## Saccharomyces cerevisiae RPA135 – DNA-directed RNA polymerase I subunit RPA135

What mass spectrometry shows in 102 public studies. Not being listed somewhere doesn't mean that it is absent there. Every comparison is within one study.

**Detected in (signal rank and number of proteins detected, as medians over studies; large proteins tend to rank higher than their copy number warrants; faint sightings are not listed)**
cultured cells — #570 of 3000 (83 studies, middle half 390 to 990)
colonies — #970 of 2500 (1 study)
meiotic cells — #1000 of 2600 (1 study)

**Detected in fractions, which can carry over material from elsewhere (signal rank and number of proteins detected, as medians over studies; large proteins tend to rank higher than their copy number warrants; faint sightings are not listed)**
cultured cells, chromatin — #34 of 4300 (2 studies, 22 to 47)
cultured cells, pellet fraction (high molecular weight complexes) — #47 of 830 (1 study)
cultured cells, crude membranes — #230 of 3500 (1 study)
cultured cells, ribosomes — #180 of 1900 (1 study)
cultured cells, nucleus — #250 of 3400 (2 studies, 43 to 450)
cultured cells, 24,000 g pellet — #250 of 3400 (1 study)
cultured cells, 78,000 g pellet — #240 of 2800 (1 study)
cultured cells, insoluble fraction — #250 of 3000 (2 studies, 240 to 250)
cultured cells, 12,000 g pellet — #310 of 3600 (1 study)
cultured cells, size-exclusion fraction 5 (high molecular weight) — #150 of 610 (1 study)
cultured cells, size-exclusion fraction 6 (high molecular weight) — #160 of 580 (1 study)
cultured cells, 6,000 g pellet — #480 of 4000 (1 study)
cultured cells, carbonate-washed membranes — #420 of 2900 (1 study)
cultured cells, soluble fraction — #410 of 2700 (3 studies, 380 to 430)
cultured cells, monosome fraction F1 — #260 of 1000 (1 study)
cultured cells, polysome fraction F4 — #240 of 810 (1 study)
cultured cells, polysome fraction F2 (disomes) — #280 of 920 (1 study)
cultured cells, mitochondria — #650 of 3500 (2 studies, 160 to 1100)
cultured cells, vacuolar membrane — #570 of 2600 (1 study)
cultured cells, cytosol — #600 of 2600 (1 study)
cultured cells, ER membranes, Rtn1 immunoisolation — #600 of 2300 (1 study)
cultured cells, 1,000 g pellet — #820 of 3900 (1 study)
cultured cells, vacuoles — #590 of 2000 (1 study)
cultured cells, 3,000 g pellet — #960 of 3900 (1 study)

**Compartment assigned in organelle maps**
nucleus — yeast cells

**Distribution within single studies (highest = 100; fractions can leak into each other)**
fractions of cultured cells: 100 kDa filter retentate 100, 50 kDa filter retentate 78, 30 kDa filter retentate 11
fractions of cultured cells: 78,000 g pellet 100, 24,000 g pellet 97, 12,000 g pellet 82, 6,000 g pellet 59, down to 3,000 g pellet 29

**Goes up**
Saccharomyces cerevisiae cells | 30 min recovery vs YPE growth, wild type | 1.5× (n=3)
Saccharomyces cerevisiae cells | 2 h recovery vs YPE growth, wild type | 2× (n=3)

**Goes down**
wild-type Saccharomyces cerevisiae cells grown in SCD medium | tunicamycin (4 h) vs untreated | 1.9× (n=4)
wild-type Saccharomyces cerevisiae cells grown in SCD medium | tunicamycin (4 h) vs untreated, in rpn4 deletion cells | 1.7× (n=4)
Saccharomyces cerevisiae chemostat cultures at dilution rate 0.2 per hour | nitrogen limitation (C/N 30) vs carbon limitation | 1.7× (n=2)
Saccharomyces cerevisiae chemostat cultures at dilution rate 0.2 per hour | nitrogen limitation (C/N 50) vs carbon limitation | 2× (n=2)
Saccharomyces cerevisiae chemostat cultures at dilution rate 0.2 per hour | nitrogen limitation (C/N 115) vs carbon limitation | 1.8× (n=2)
BY4741 yeast cells | NatB catalytic subunit (naa20) knockout vs wild type, both in synthetic complete medium at 30 °C | 1.9× (n=4)
chromatin fraction of alpha-factor G1-arrested Saccharomyces cerevisiae cells | Zeocin vs untreated, in wild-type cells | 2.4× (n=3)
whole-cell homogenate of Saccharomyces cerevisiae (strain SSY122) cells grown in SCD medium | 2 ug/ml tunicamycin (3 h) vs untreated | 1.8× (n=3)
Saccharomyces cerevisiae cells | ethanol vs glucose as carbon source, wild type | 2.7× (n=4)

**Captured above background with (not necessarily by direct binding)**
TAP-tag purifications from Saccharomyces cerevisiae cells vs total protein extract of Saccharomyces cerevisiae cells | Dhh1-TAP pull-down vs total extract | 8× (n=3)
Saccharomyces cerevisiae eIF2A-TAP strain with catalytic-dead Xrn1 (D206A), grown in YPGlu medium | eIF2A-TAP pull-down vs total lysate input | 2.1× (n=6)
GFP-trap pull-downs from Saccharomyces cerevisiae W303 cells | Mcm4-GFP pull-down vs untagged control, both untreated | 4.4× (n=4)
GFP-trap pull-downs from Saccharomyces cerevisiae W303 cells | Mcm4-GFP pull-down vs untagged control, both with MMS | 3.7× (n=3)
anti-Myc pull-downs from Saccharomyces cerevisiae cells | Myc-tagged wild-type Stm1 pull-down vs control pull-down | 2.3× (n=3)
anti-Myc pull-downs from Saccharomyces cerevisiae cells | Myc-tagged N-terminal deletion Stm1 pull-down vs control pull-down | 3.6× (n=3)

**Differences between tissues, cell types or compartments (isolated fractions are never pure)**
high-speed sedimentation fractions of cross-linked lysate of Saccharomyces cerevisiae cells expressing Myc-tagged Tpk3 | pellet vs supernatant fraction, unstressed | 12× higher (n=3)
Saccharomyces cerevisiae cells expressing Elo3 bait grown in SCD complete medium | Elo3-isolated ER membranes vs whole cell lysate | 1.6× lower (n=3)
Saccharomyces cerevisiae cells expressing Rtn1 bait grown in SCD complete medium | Rtn1-isolated ER membranes vs whole cell lysate | 1.5× lower (n=3)

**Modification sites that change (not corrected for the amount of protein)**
S1116 phosphorylation (P22138): Saccharomyces cerevisiae cells grown in synthetic dextrose complete medium | rapamycin for 1 h vs untreated, in npr1 deletion cells | 2.4× lower (n=3)
S1116 phosphorylation (P22138): Saccharomyces cerevisiae wild-type cells grown in synthetic dextrose complete medium | nitrogen starvation vs exponential growth, wild type | 1.6× lower (n=6)
S1122 phosphorylation (P22138): Saccharomyces cerevisiae cells grown in synthetic dextrose complete medium | rapamycin for 1 h vs untreated, in npr1 deletion cells | 1.5× lower (n=3)